Title: PA14_29690, Patatin-like phospholipase family protein, Pseudomonas aeruginosa [A0A0H2ZAZ9]

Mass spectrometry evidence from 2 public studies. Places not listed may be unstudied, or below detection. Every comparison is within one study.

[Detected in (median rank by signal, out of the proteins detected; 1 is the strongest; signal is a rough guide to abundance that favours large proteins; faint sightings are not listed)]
cultured cells | no. 2500 of 4400 (1 study)

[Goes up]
Pseudomonas aeruginosa UCBPP-PA14 cells in MOPS minimal medium; nutrient-replete growth vs 48 h nitrogen starvation: 5-fold (n=4)
Pseudomonas aeruginosa PA14 liquid cultures; 3 h vs 1 h of growth: 2.3-fold (n=4)

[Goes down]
Pseudomonas aeruginosa PA14 liquid cultures; 6 h vs 1 h of growth: 1.6-fold (n=4)